Proteins in membrane extracts of human SKBR3 breast cancer cells (1 to 122 of 2459)

SKBR3 is a human breast adenocarcinoma line that carries an amplified ERBB2 (HER2) gene and expresses the receptor at very high levels. Membrane proteins were extracted and analysed by label-free mass spectrometry. The samples combine untreated, antibody-only and hydrogen peroxide controls with cells labelled using iron(III)-modified anti-ERBB2 antibodies, which catalyse oxidation of proteins close to the bound receptor.

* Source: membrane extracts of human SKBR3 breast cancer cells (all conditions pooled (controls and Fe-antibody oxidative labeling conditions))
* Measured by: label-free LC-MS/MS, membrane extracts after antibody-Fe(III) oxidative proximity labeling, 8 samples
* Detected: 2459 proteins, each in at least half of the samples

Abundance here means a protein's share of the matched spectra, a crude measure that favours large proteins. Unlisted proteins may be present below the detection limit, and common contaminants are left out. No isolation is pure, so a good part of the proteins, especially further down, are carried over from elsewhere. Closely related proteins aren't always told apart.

{"rank": 1, "symbol": "KRT8", "accession": "P05787", "protein": "Keratin, type II cytoskeletal 8", "share (%)": 1.9, "detected_in": "8/8", "usual_location": "cytoplasm and nucleus"}
{"rank": 2, "symbol": "KRT19", "accession": "P08727", "protein": "Keratin, type I cytoskeletal 19", "share (%)": 1.6, "detected_in": "8/8", "usual_location": ""}
{"rank": 3, "symbol": "PRKDC", "accession": "P78527", "protein": "DNA-dependent protein kinase catalytic subunit", "share (%)": 1.4, "detected_in": "8/8", "usual_location": "nucleus and nucleolus"}
{"rank": 4, "symbol": "KRT18", "accession": "P05783", "protein": "Keratin, type I cytoskeletal 18", "share (%)": 1.1, "detected_in": "8/8", "usual_location": "nucleus and cytoplasm"}
{"rank": 5, "symbol": "FASN", "accession": "P49327", "protein": "Fatty acid synthase", "share (%)": 0.97, "detected_in": "8/8", "usual_location": "cytoplasm and melanosome"}
{"rank": 6, "symbol": "EPPK1", "accession": "P58107", "protein": "Epiplakin", "share (%)": 0.81, "detected_in": "8/8", "usual_location": "cytoplasm and cytoskeleton"}
{"rank": 7, "symbol": "PLEC", "accession": "Q15149", "protein": "Plectin", "share (%)": 0.79, "detected_in": "8/8", "usual_location": "cytoplasm and cytoskeleton"}
{"rank": 8, "symbol": "DYNC1H1", "accession": "Q14204", "protein": "Cytoplasmic dynein 1 heavy chain 1", "share (%)": 0.73, "detected_in": "8/8", "usual_location": "cytoplasm and cytoskeleton"}
{"rank": 9, "symbol": "AHNAK", "accession": "Q09666", "protein": "Neuroblast differentiation-associated protein AHNAK", "share (%)": 0.64, "detected_in": "8/8", "usual_location": "nucleus"}
{"rank": 10, "symbol": "KRT7", "accession": "P08729", "protein": "Keratin, type II cytoskeletal 7", "share (%)": 0.61, "detected_in": "8/8", "usual_location": "cytoplasm"}
{"rank": 11, "symbol": "SUSD2", "accession": "Q9UGT4", "protein": "Sushi domain-containing protein 2", "share (%)": 0.57, "detected_in": "8/8", "usual_location": "cell membrane"}
{"rank": 12, "symbol": "DSP", "accession": "P15924", "protein": "Desmoplakin", "share (%)": 0.52, "detected_in": "8/8", "usual_location": "cell junction and desmosome"}
{"rank": 13, "symbol": "ATP1A1", "accession": "P05023", "protein": "Sodium/potassium-transporting ATPase subunit alpha-1", "share (%)": 0.52, "detected_in": "8/8", "usual_location": "cell membrane and basolateral cell membrane"}
{"rank": 14, "symbol": "CANX", "accession": "P27824", "protein": "Calnexin", "share (%)": 0.51, "detected_in": "8/8", "usual_location": "endoplasmic reticulum and mitochondrion"}
{"rank": 15, "symbol": "SLC25A6", "accession": "P12236", "protein": "ADP/ATP translocase 3", "share (%)": 0.48, "detected_in": "8/8", "usual_location": "mitochondrion and membrane"}
{"rank": 16, "symbol": "EEF1A1", "accession": "P68104", "protein": "Elongation factor 1-alpha 1", "share (%)": 0.44, "detected_in": "8/8", "usual_location": "cytoplasm and nucleus"}
{"rank": 17, "symbol": "ERBB2", "accession": "P04626", "protein": "Receptor tyrosine-protein kinase erbB-2", "share (%)": 0.41, "detected_in": "8/8", "usual_location": "cell membrane and cell projection"}
{"rank": 18, "symbol": "MYH9", "accession": "P35579", "protein": "Myosin-9", "share (%)": 0.4, "detected_in": "8/8", "usual_location": "cytoplasm and cytoskeleton"}
{"rank": 19, "symbol": "POR", "accession": "P16435", "protein": "NADPH--cytochrome P450 reductase", "share (%)": 0.38, "detected_in": "8/8", "usual_location": "endoplasmic reticulum"}
{"rank": 20, "symbol": "RNF213", "accession": "Q63HN8", "protein": "E3 ubiquitin-protein ligase RNF213", "share (%)": 0.38, "detected_in": "8/8", "usual_location": "cytoplasm and cytosol"}
{"rank": 21, "symbol": "GAPDH", "accession": "P04406", "protein": "Glyceraldehyde-3-phosphate dehydrogenase", "share (%)": 0.38, "detected_in": "8/8", "usual_location": "cytoplasm and cytosol"}
{"rank": 22, "symbol": "RRBP1", "accession": "Q9P2E9", "protein": "Ribosome-binding protein 1", "share (%)": 0.37, "detected_in": "8/8", "usual_location": "endoplasmic reticulum"}
{"rank": 23, "symbol": "SND1", "accession": "Q7KZF4", "protein": "Staphylococcal nuclease domain-containing protein 1", "share (%)": 0.37, "detected_in": "8/8", "usual_location": "cytoplasm and nucleus"}
{"rank": 24, "symbol": "CLTC", "accession": "Q00610", "protein": "Clathrin heavy chain 1", "share (%)": 0.36, "detected_in": "8/8", "usual_location": "cytoplasmic vesicle membrane and membrane"}
{"rank": 25, "symbol": "H4C1", "accession": "P62805", "protein": "Histone H4", "share (%)": 0.35, "detected_in": "8/8", "usual_location": "nucleus and chromosome"}
{"rank": 26, "symbol": "HK1", "accession": "P19367", "protein": "Hexokinase-1", "share (%)": 0.34, "detected_in": "8/8", "usual_location": "mitochondrion and cytoplasm"}
{"rank": 27, "symbol": "DHX9", "accession": "Q08211", "protein": "ATP-dependent RNA helicase A", "share (%)": 0.34, "detected_in": "8/8", "usual_location": "nucleus and nucleoplasm"}
{"rank": 28, "symbol": "ACTB", "accession": "P60709", "protein": "Actin, cytoplasmic 1", "share (%)": 0.33, "detected_in": "8/8", "usual_location": "cytoplasm and cytoskeleton"}
{"rank": 29, "symbol": "H3C1", "accession": "P68431", "protein": "Histone H3.1", "share (%)": 0.33, "detected_in": "7/8", "usual_location": "nucleus and chromosome"}
{"rank": 30, "symbol": "SLC25A5", "accession": "P05141", "protein": "ADP/ATP translocase 2", "share (%)": 0.32, "detected_in": "8/8", "usual_location": "mitochondrion and membrane"}
{"rank": 31, "symbol": "RPN2", "accession": "P04844", "protein": "Dolichyl-diphosphooligosaccharide--protein glycosyltransferase subunit 2", "share (%)": 0.32, "detected_in": "8/8", "usual_location": "endoplasmic reticulum"}
{"rank": 32, "symbol": "EEF2", "accession": "P13639", "protein": "Elongation factor 2", "share (%)": 0.31, "detected_in": "8/8", "usual_location": "cytoplasm and nucleus"}
{"rank": 33, "symbol": "RPL4", "accession": "P36578", "protein": "Large ribosomal subunit protein uL4", "share (%)": 0.29, "detected_in": "8/8", "usual_location": "cytoplasm"}
{"rank": 34, "symbol": "DDX21", "accession": "Q9NR30", "protein": "Nucleolar RNA helicase 2", "share (%)": 0.29, "detected_in": "8/8", "usual_location": "nucleus and nucleolus"}
{"rank": 35, "symbol": "GANAB", "accession": "Q14697", "protein": "Neutral alpha-glucosidase AB", "share (%)": 0.29, "detected_in": "8/8", "usual_location": "endoplasmic reticulum and Golgi"}
{"rank": 36, "symbol": "TOP2A", "accession": "P11388", "protein": "DNA topoisomerase 2-alpha", "share (%)": 0.28, "detected_in": "8/8", "usual_location": "cytoplasm and nucleus"}
{"rank": 37, "symbol": "NUMA1", "accession": "Q14980", "protein": "Nuclear mitotic apparatus protein 1", "share (%)": 0.28, "detected_in": "8/8", "usual_location": "nucleus and nucleoplasm"}
{"rank": 38, "symbol": "MYO1C", "accession": "O00159", "protein": "Unconventional myosin-Ic", "share (%)": 0.28, "detected_in": "8/8", "usual_location": "cytoplasm and nucleus"}
{"rank": 39, "symbol": "VDAC2", "accession": "P45880", "protein": "Non-selective voltage-gated ion channel VDAC2", "share (%)": 0.28, "detected_in": "8/8", "usual_location": "mitochondrion and membrane"}
{"rank": 40, "symbol": "RPL3", "accession": "P39023", "protein": "Large ribosomal subunit protein uL3", "share (%)": 0.28, "detected_in": "8/8", "usual_location": "nucleus and nucleolus"}
{"rank": 41, "symbol": "EPHX1", "accession": "P07099", "protein": "Epoxide hydrolase 1", "share (%)": 0.27, "detected_in": "8/8", "usual_location": "microsome membrane and endoplasmic reticulum"}
{"rank": 42, "symbol": "CPNE3", "accession": "O75131", "protein": "Copine-3", "share (%)": 0.27, "detected_in": "8/8", "usual_location": "nucleus and cytoplasm"}
{"rank": 43, "symbol": "HNRNPM", "accession": "P52272", "protein": "Heterogeneous nuclear ribonucleoprotein M", "share (%)": 0.27, "detected_in": "8/8", "usual_location": "nucleus and nucleolus"}
{"rank": 44, "symbol": "RPN1", "accession": "P04843", "protein": "Dolichyl-diphosphooligosaccharide--protein glycosyltransferase subunit 1", "share (%)": 0.26, "detected_in": "8/8", "usual_location": "endoplasmic reticulum and melanosome"}
{"rank": 45, "symbol": "HNRNPU", "accession": "Q00839", "protein": "Heterogeneous nuclear ribonucleoprotein U", "share (%)": 0.25, "detected_in": "8/8", "usual_location": "nucleus and chromosome"}
{"rank": 46, "symbol": "GCN1", "accession": "Q92616", "protein": "Stalled ribosome sensor GCN1", "share (%)": 0.25, "detected_in": "8/8", "usual_location": "cytoplasm"}
{"rank": 47, "symbol": "SLC25A13", "accession": "Q9UJS0", "protein": "Electrogenic aspartate/glutamate antiporter SLC25A13, mitochondrial", "share (%)": 0.25, "detected_in": "8/8", "usual_location": "mitochondrion"}
{"rank": 48, "symbol": "H2BC12/H2BC12L/H2BC5/…", "accession": "O60814", "protein": "Histone H2B type 1-K", "share (%)": 0.25, "detected_in": "7/8", "usual_location": "nucleus and chromosome"}
{"rank": 49, "symbol": "RPS2", "accession": "P15880", "protein": "Small ribosomal subunit protein uS5", "share (%)": 0.25, "detected_in": "8/8", "usual_location": "cytoplasm and nucleus"}
{"rank": 50, "symbol": "EIF4G1", "accession": "Q04637", "protein": "Eukaryotic translation initiation factor 4 gamma 1", "share (%)": 0.24, "detected_in": "8/8", "usual_location": "cytoplasm and nucleus"}
{"rank": 51, "symbol": "TFRC", "accession": "P02786", "protein": "Transferrin receptor protein 1", "share (%)": 0.24, "detected_in": "8/8", "usual_location": "cell membrane and melanosome"}
{"rank": 52, "symbol": "XRCC5", "accession": "P13010", "protein": "X-ray repair cross-complementing protein 5", "share (%)": 0.23, "detected_in": "8/8", "usual_location": "nucleus and nucleolus"}
{"rank": 53, "symbol": "RPL7A", "accession": "P62424", "protein": "Large ribosomal subunit protein eL8", "share (%)": 0.23, "detected_in": "8/8", "usual_location": "cytoplasm"}
{"rank": 54, "symbol": "ATP2A2", "accession": "P16615", "protein": "Sarcoplasmic/endoplasmic reticulum calcium ATPase 2", "share (%)": 0.23, "detected_in": "8/8", "usual_location": "endoplasmic reticulum and sarcoplasmic reticulum membrane"}
{"rank": 55, "symbol": "LMNA", "accession": "P02545", "protein": "Prelamin-A/C", "share (%)": 0.22, "detected_in": "8/8", "usual_location": "nucleus and nucleoplasm"}
{"rank": 56, "symbol": "ACAA1", "accession": "P09110", "protein": "3-ketoacyl-CoA thiolase, peroxisomal", "share (%)": 0.22, "detected_in": "8/8", "usual_location": "peroxisome"}
{"rank": 57, "symbol": "ATP5F1A", "accession": "P25705", "protein": "ATP synthase F(1) complex subunit alpha, mitochondrial", "share (%)": 0.22, "detected_in": "8/8", "usual_location": "mitochondrion and cell membrane"}
{"rank": 58, "symbol": "P4HB", "accession": "P07237", "protein": "Protein disulfide-isomerase", "share (%)": 0.2, "detected_in": "8/8", "usual_location": "endoplasmic reticulum and melanosome"}
{"rank": 59, "symbol": "ATAD2", "accession": "Q6PL18", "protein": "ATPase family AAA domain-containing protein 2", "share (%)": 0.2, "detected_in": "8/8", "usual_location": "nucleus"}
{"rank": 60, "symbol": "RAB5C", "accession": "P51148", "protein": "Ras-related protein Rab-5C", "share (%)": 0.2, "detected_in": "8/8", "usual_location": "cell membrane and early endosome membrane"}
{"rank": 61, "symbol": "EEF1G", "accession": "P26641", "protein": "Elongation factor 1-gamma", "share (%)": 0.2, "detected_in": "8/8", "usual_location": ""}
{"rank": 62, "symbol": "RPS4X", "accession": "P62701", "protein": "Small ribosomal subunit protein eS4, X isoform", "share (%)": 0.2, "detected_in": "8/8", "usual_location": "cytoplasm and nucleus"}
{"rank": 63, "symbol": "HADHA", "accession": "P40939", "protein": "Trifunctional enzyme subunit alpha, mitochondrial", "share (%)": 0.2, "detected_in": "8/8", "usual_location": "mitochondrion"}
{"rank": 64, "symbol": "GTF2I", "accession": "P78347", "protein": "General transcription factor II-I", "share (%)": 0.2, "detected_in": "8/8", "usual_location": "cytoplasm and nucleus"}
{"rank": 65, "symbol": "MATR3", "accession": "P43243", "protein": "Matrin-3", "share (%)": 0.19, "detected_in": "8/8", "usual_location": "nucleus"}
{"rank": 66, "symbol": "UQCRC2", "accession": "P22695", "protein": "Cytochrome b-c1 complex subunit 2, mitochondrial", "share (%)": 0.19, "detected_in": "8/8", "usual_location": "mitochondrion"}
{"rank": 67, "symbol": "FLNB", "accession": "O75369", "protein": "Filamin-B", "share (%)": 0.19, "detected_in": "8/8", "usual_location": "cytoplasm and cell cortex"}
{"rank": 68, "symbol": "RPL7", "accession": "P18124", "protein": "Large ribosomal subunit protein uL30", "share (%)": 0.19, "detected_in": "8/8", "usual_location": "cytoplasm"}
{"rank": 69, "symbol": "RPL6", "accession": "Q02878", "protein": "Large ribosomal subunit protein eL6", "share (%)": 0.19, "detected_in": "8/8", "usual_location": "cytoplasm and cytosol"}
{"rank": 70, "symbol": "PARP1", "accession": "P09874", "protein": "Poly [ADP-ribose] polymerase 1", "share (%)": 0.19, "detected_in": "8/8", "usual_location": "chromosome and nucleus"}
{"rank": 71, "symbol": "DDX5", "accession": "P17844", "protein": "Probable ATP-dependent RNA helicase DDX5", "share (%)": 0.19, "detected_in": "8/8", "usual_location": "nucleus and nucleolus"}
{"rank": 72, "symbol": "H3C15", "accession": "Q71DI3", "protein": "Histone H3.2", "share (%)": 0.19, "detected_in": "8/8", "usual_location": "nucleus and chromosome"}
{"rank": 73, "symbol": "RPS3", "accession": "P23396", "protein": "Small ribosomal subunit protein uS3", "share (%)": 0.19, "detected_in": "8/8", "usual_location": "cytoplasm and nucleus"}
{"rank": 74, "symbol": "CPT1A", "accession": "P50416", "protein": "Carnitine O-palmitoyltransferase 1, liver isoform", "share (%)": 0.18, "detected_in": "8/8", "usual_location": "mitochondrion"}
{"rank": 75, "symbol": "ILVBL", "accession": "A1L0T0", "protein": "2-hydroxyacyl-CoA lyase 2", "share (%)": 0.18, "detected_in": "8/8", "usual_location": "endoplasmic reticulum"}
{"rank": 76, "symbol": "DHRS2", "accession": "Q13268", "protein": "Dehydrogenase/reductase SDR family member 2, mitochondrial", "share (%)": 0.18, "detected_in": "8/8", "usual_location": "mitochondrion and nucleus"}
{"rank": 77, "symbol": "VDAC1", "accession": "P21796", "protein": "Non-selective voltage-gated ion channel VDAC1", "share (%)": 0.18, "detected_in": "8/8", "usual_location": "mitochondrion and cell membrane"}
{"rank": 78, "symbol": "MYBBP1A", "accession": "Q9BQG0", "protein": "Myb-binding protein 1A", "share (%)": 0.18, "detected_in": "8/8", "usual_location": "cytoplasm and nucleus"}
{"rank": 79, "symbol": "RPL5", "accession": "P46777", "protein": "Large ribosomal subunit protein uL18", "share (%)": 0.18, "detected_in": "8/8", "usual_location": "cytoplasm and nucleus"}
{"rank": 80, "symbol": "RPS5", "accession": "P46782", "protein": "Small ribosomal subunit protein uS7", "share (%)": 0.18, "detected_in": "8/8", "usual_location": "cytoplasm and nucleus"}
{"rank": 81, "symbol": "IQGAP1", "accession": "P46940", "protein": "Ras GTPase-activating-like protein IQGAP1", "share (%)": 0.18, "detected_in": "8/8", "usual_location": "cell membrane and nucleus"}
{"rank": 82, "symbol": "ABCD3", "accession": "P28288", "protein": "ATP-binding cassette sub-family D member 3", "share (%)": 0.18, "detected_in": "8/8", "usual_location": "peroxisome"}
{"rank": 83, "symbol": "ITPR3", "accession": "Q14573", "protein": "Inositol 1,4,5-trisphosphate-gated calcium channel ITPR3", "share (%)": 0.17, "detected_in": "8/8", "usual_location": "endoplasmic reticulum and cytoplasmic vesicle"}
{"rank": 84, "symbol": "HNRNPA1", "accession": "P09651", "protein": "Heterogeneous nuclear ribonucleoprotein A1", "share (%)": 0.17, "detected_in": "8/8", "usual_location": "nucleus and cytoplasm"}
{"rank": 85, "symbol": "ATP2A3", "accession": "Q93084", "protein": "Sarcoplasmic/endoplasmic reticulum calcium ATPase 3", "share (%)": 0.17, "detected_in": "8/8", "usual_location": "nucleus and endoplasmic reticulum"}
{"rank": 86, "symbol": "SEPTIN9", "accession": "Q9UHD8", "protein": "Septin-9", "share (%)": 0.17, "detected_in": "8/8", "usual_location": "cytoplasm and cytoskeleton"}
{"rank": 87, "symbol": "APMAP", "accession": "Q9HDC9", "protein": "Adipocyte plasma membrane-associated protein", "share (%)": 0.17, "detected_in": "8/8", "usual_location": "membrane"}
{"rank": 88, "symbol": "ESYT1", "accession": "Q9BSJ8", "protein": "Extended synaptotagmin-1", "share (%)": 0.17, "detected_in": "8/8", "usual_location": "endoplasmic reticulum and cell membrane"}
{"rank": 89, "symbol": "PKM", "accession": "P14618", "protein": "Pyruvate kinase PKM", "share (%)": 0.17, "detected_in": "8/8", "usual_location": "cytoplasm and nucleus"}
{"rank": 90, "symbol": "H2AC11", "accession": "P0C0S8", "protein": "Histone H2A type 1", "share (%)": 0.17, "detected_in": "6/8", "usual_location": "nucleus and chromosome"}
{"rank": 91, "symbol": "ACSL3", "accession": "O95573", "protein": "Fatty acid CoA ligase Acsl3", "share (%)": 0.17, "detected_in": "8/8", "usual_location": "mitochondrion and peroxisome"}
{"rank": 92, "symbol": "DDOST", "accession": "P39656", "protein": "Dolichyl-diphosphooligosaccharide--protein glycosyltransferase 48 kDa subunit", "share (%)": 0.17, "detected_in": "8/8", "usual_location": "endoplasmic reticulum"}
{"rank": 93, "symbol": "HSPA5", "accession": "P11021", "protein": "Endoplasmic reticulum chaperone BiP", "share (%)": 0.16, "detected_in": "8/8", "usual_location": "endoplasmic reticulum and melanosome"}
{"rank": 94, "symbol": "RPS27A", "accession": "P62979", "protein": "Ubiquitin-ribosomal protein eS31 fusion protein", "share (%)": 0.16, "detected_in": "8/8", "usual_location": "cytoplasm and nucleus"}
{"rank": 95, "symbol": "RACK1", "accession": "P63244", "protein": "Small ribosomal subunit protein RACK1", "share (%)": 0.16, "detected_in": "8/8", "usual_location": "cell membrane and cytoplasm"}
{"rank": 96, "symbol": "SLC25A3", "accession": "Q00325", "protein": "Solute carrier family 25 member 3", "share (%)": 0.16, "detected_in": "8/8", "usual_location": "mitochondrion"}
{"rank": 97, "symbol": "TBL2", "accession": "Q9Y4P3", "protein": "Transducin beta-like protein 2", "share (%)": 0.16, "detected_in": "8/8", "usual_location": ""}
{"rank": 98, "symbol": "PLXNB2", "accession": "O15031", "protein": "Plexin-B2", "share (%)": 0.16, "detected_in": "8/8", "usual_location": "cell membrane"}
{"rank": 99, "symbol": "ERMP1", "accession": "Q7Z2K6", "protein": "Endoplasmic reticulum metallopeptidase 1", "share (%)": 0.16, "detected_in": "8/8", "usual_location": "endoplasmic reticulum"}
{"rank": 100, "symbol": "MTHFD1", "accession": "P11586", "protein": "C-1-tetrahydrofolate synthase, cytoplasmic", "share (%)": 0.16, "detected_in": "8/8", "usual_location": "cytoplasm"}
{"rank": 101, "symbol": "RPL8", "accession": "P62917", "protein": "Large ribosomal subunit protein uL2", "share (%)": 0.16, "detected_in": "8/8", "usual_location": "cytoplasm"}
{"rank": 102, "symbol": "CHD4", "accession": "Q14839", "protein": "Chromodomain-helicase-DNA-binding protein 4", "share (%)": 0.16, "detected_in": "8/8", "usual_location": "nucleus and cytoplasm"}
{"rank": 103, "symbol": "RPL15", "accession": "P61313", "protein": "Large ribosomal subunit protein eL15", "share (%)": 0.16, "detected_in": "8/8", "usual_location": "cytoplasm"}
{"rank": 104, "symbol": "PHB2", "accession": "Q99623", "protein": "Prohibitin-2", "share (%)": 0.16, "detected_in": "8/8", "usual_location": "mitochondrion and cytoplasm"}
{"rank": 105, "symbol": "IMMT", "accession": "Q16891", "protein": "MICOS complex subunit MIC60", "share (%)": 0.16, "detected_in": "8/8", "usual_location": "mitochondrion"}
{"rank": 106, "symbol": "GPD2", "accession": "P43304", "protein": "Glycerol-3-phosphate dehydrogenase, mitochondrial", "share (%)": 0.15, "detected_in": "8/8", "usual_location": "mitochondrion"}
{"rank": 107, "symbol": "MVP", "accession": "Q14764", "protein": "Major vault protein", "share (%)": 0.15, "detected_in": "8/8", "usual_location": "cytoplasm and nucleus"}
{"rank": 108, "symbol": "ANXA6", "accession": "P08133", "protein": "Annexin A6", "share (%)": 0.15, "detected_in": "8/8", "usual_location": "cytoplasm and melanosome"}
{"rank": 109, "symbol": "ADAR", "accession": "P55265", "protein": "Double-stranded RNA-specific adenosine deaminase", "share (%)": 0.15, "detected_in": "8/8", "usual_location": "cytoplasm and nucleus"}
{"rank": 110, "symbol": "RPS3A", "accession": "P61247", "protein": "Small ribosomal subunit protein eS1", "share (%)": 0.15, "detected_in": "8/8", "usual_location": "cytoplasm and nucleus"}
{"rank": 111, "symbol": "RPL10A", "accession": "P62906", "protein": "Large ribosomal subunit protein uL1", "share (%)": 0.15, "detected_in": "8/8", "usual_location": "cytoplasm"}
{"rank": 112, "symbol": "CKAP4", "accession": "Q07065", "protein": "Cytoskeleton-associated protein 4", "share (%)": 0.15, "detected_in": "8/8", "usual_location": "endoplasmic reticulum and cell membrane"}
{"rank": 113, "symbol": "SLC3A2", "accession": "P08195", "protein": "Amino acid transporter heavy chain SLC3A2", "share (%)": 0.15, "detected_in": "8/8", "usual_location": "apical cell membrane and cell membrane"}
{"rank": 114, "symbol": "HNRNPL", "accession": "P14866", "protein": "Heterogeneous nuclear ribonucleoprotein L", "share (%)": 0.15, "detected_in": "8/8", "usual_location": "nucleus and nucleoplasm"}
{"rank": 115, "symbol": "RPS23", "accession": "P62266", "protein": "Small ribosomal subunit protein uS12", "share (%)": 0.15, "detected_in": "8/8", "usual_location": "cytoplasm and cytosol"}
{"rank": 116, "symbol": "TMPO", "accession": "P42167", "protein": "Lamina-associated polypeptide 2, isoforms beta/gamma", "share (%)": 0.15, "detected_in": "8/8", "usual_location": "nucleus and cytoplasm"}
{"rank": 117, "symbol": "HSPA8", "accession": "P11142", "protein": "Heat shock cognate 71 kDa protein", "share (%)": 0.15, "detected_in": "8/8", "usual_location": "cytoplasm and melanosome"}
{"rank": 118, "symbol": "VAPA", "accession": "Q9P0L0", "protein": "Vesicle-associated membrane protein-associated protein A", "share (%)": 0.15, "detected_in": "8/8", "usual_location": "endoplasmic reticulum and cell membrane"}
{"rank": 119, "symbol": "PKP3", "accession": "Q9Y446", "protein": "Plakophilin-3", "share (%)": 0.14, "detected_in": "8/8", "usual_location": "nucleus and cell junction"}
{"rank": 120, "symbol": "TUBB", "accession": "P07437", "protein": "Tubulin beta chain", "share (%)": 0.14, "detected_in": "8/8", "usual_location": "cytoplasm and cytoskeleton"}
{"rank": 121, "symbol": "HNRNPK", "accession": "P61978", "protein": "Heterogeneous nuclear ribonucleoprotein K", "share (%)": 0.14, "detected_in": "8/8", "usual_location": "cytoplasm and nucleus"}
{"rank": 122, "symbol": "PRPF8", "accession": "Q6P2Q9", "protein": "Pre-mRNA-processing-splicing factor 8", "share (%)": 0.14, "detected_in": "8/8", "usual_location": "nucleus"}

ERBB2 ranks among the leading proteins, as expected for a HER2-amplified line, and fatty acid synthase is also prominent. As in most crude membrane preparations, histones, ribosomal proteins and nucleolar helicases are present alongside ER and plasma-membrane proteins.